== 2-Cys peroxiredoxin BAS1 chloroplastic (ZEAMMB73_Zm00001d050666) in Zea mays [C4J9M7] ==

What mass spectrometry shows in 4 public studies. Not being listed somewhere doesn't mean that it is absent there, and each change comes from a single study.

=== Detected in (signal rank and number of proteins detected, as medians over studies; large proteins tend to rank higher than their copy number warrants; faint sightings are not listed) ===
  leaf	no. 190 of 1700 (1 study)
  leaf (Zea mays with Bipolaris maydis)	no. 460 of 680 (1 study)
  root	no. 2000 of 3700 (2 studies, 1500 to 2500)

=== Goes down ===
  SLB-resistant line L66 vs susceptible line L51, 4 days after B. maydis inoculation — leaves of popcorn (Zea mays) inbred plants at V4 stage inoculated with Bipolaris maydis — quantified only in susceptible 4 days (n=3)